Solanum lycopersicum CD4B (ATP-dependent Clp protease ATP-binding subunit ClpA homolog CD4B, chloroplastic) [P31542]

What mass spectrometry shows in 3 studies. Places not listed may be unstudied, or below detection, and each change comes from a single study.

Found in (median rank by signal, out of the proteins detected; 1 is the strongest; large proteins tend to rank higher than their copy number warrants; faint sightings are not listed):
- leaf  no. 18 of 2100 (1 study)
- stamen  no. 35 of 2100 (1 study)

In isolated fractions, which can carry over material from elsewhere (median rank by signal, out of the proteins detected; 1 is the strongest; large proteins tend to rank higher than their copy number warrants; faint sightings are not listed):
- phloem exudate  no. 210 of 1900 (1 study)